Title: Mus musculus B3galt5 (Beta-1,3-galactosyltransferase 5)

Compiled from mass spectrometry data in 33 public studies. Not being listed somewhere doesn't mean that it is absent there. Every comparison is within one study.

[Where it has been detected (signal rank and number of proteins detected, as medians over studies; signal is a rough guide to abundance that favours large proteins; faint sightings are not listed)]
- intestinal epithelial cells  no. 510 of 7300 (1 study)
- colon epithelial cells  no. 620 of 5800 (4 studies, 410 to 1600)
- proximal colon  no. 640 of 5900 (1 study)
- colon epithelium (Mus musculus with Citrobacter rodentium)  no. 660 of 6300 (1 study)
- distal colon  no. 940 of 6000 (1 study)
- MIN6 cells  no. 1700 of 8300 (1 study)
- large intestine  no. 1600 of 7300 (1 study)
- colon  no. 1200 of 3700 (10 studies, middle half 860 to 1500)
- colon (Mus musculus with Citrobacter rodentium)  no. 1900 of 4700 (1 study)
- cecum  no. 2100 of 4200 (1 study)
- submandibular gland  no. 2100 of 3600 (1 study)
- sublingual gland  no. 2300 of 3900 (1 study)
- intestinal crypts  no. 2600 of 4100 (1 study)
- pancreatic islets  no. 4100 of 8400 (3 studies, 3900 to 5000)
- microglia  no. 5100 of 7400 (1 study)
- hippocampal neurons  no. 5500 of 8000 (1 study)
- intestine  no. 5600 of 8000 (1 study)

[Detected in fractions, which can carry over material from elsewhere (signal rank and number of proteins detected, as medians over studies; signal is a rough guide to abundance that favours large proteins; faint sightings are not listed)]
- bone marrow, membranes  no. 240 of 8900 (1 study)

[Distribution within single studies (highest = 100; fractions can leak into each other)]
- large intestine 100

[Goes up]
- pexidartinib (PLX3397) microglia depletion vs untreated control — cerebrospinal fluid of 3-month-old C57BL/6J mice — 1.9x (n=9)
- wild-type C. rodentium-attached cells (6 dpi) vs uninfected — EpCAM+ colonic epithelial cells sorted from distal colon of C57BL/6 mice — 2.5x (n=3)
- CRM12 C. rodentium-attached cells (6 dpi) vs uninfected — EpCAM+ colonic epithelial cells sorted from distal colon of C57BL/6 mice — 2.3x (n=3)
- wild-type Citrobacter rodentium infection vs uninfected — intestinal epithelial cells isolated from the colon of mice — 1.6x (n=2)

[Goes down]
- Compound 27 Elovl1 inhibitor (7 days) vs vehicle — membrane fraction of bone marrow cells from INR leukemic mice co-cultured with bone marrow endothelial cells — 1.6x (n=3)
- beta-cell Vps41 knockout vs floxed control — pancreatic islets of female mice — 3.5x (n=3)

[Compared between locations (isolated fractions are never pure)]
- distal vs proximal colon epithelium — Mus musculus — 3.3x lower (n=4)